# Candida albicans OSH3 Oxysterol-binding protein related protein

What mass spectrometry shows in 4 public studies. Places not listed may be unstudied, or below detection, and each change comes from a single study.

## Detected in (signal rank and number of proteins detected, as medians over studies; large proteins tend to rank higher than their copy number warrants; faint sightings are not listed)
cultured cells [no. 1900 of 3600 (3 studies, 520 to 2100)]
bone marrow-derived macrophages (Mus musculus with Candida albicans) [no. 3400 of 9300 (1 study)]

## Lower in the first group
Spider medium vs YNB minimal medium [Candida albicans SC5314 cells]: 1.7× (n=4)